## Ig-like domain-containing protein (A0A4X1W4H6), Sus scrofa

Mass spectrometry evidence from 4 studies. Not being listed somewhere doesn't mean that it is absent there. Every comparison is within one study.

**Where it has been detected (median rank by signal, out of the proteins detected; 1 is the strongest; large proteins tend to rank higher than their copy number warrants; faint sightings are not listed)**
* vocal fold	#30 of 1600 (1 study)
* small intestine submucosa	#33 of 1300 (1 study)
* feces (microbial community with Sus scrofa domesticus)	#21 of 160 (1 study)
* heart	#250 of 1400 (1 study)

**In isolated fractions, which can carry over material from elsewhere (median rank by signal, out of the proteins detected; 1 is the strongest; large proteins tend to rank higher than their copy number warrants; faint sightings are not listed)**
* small intestine, extracellular matrix	#130 of 700 (1 study)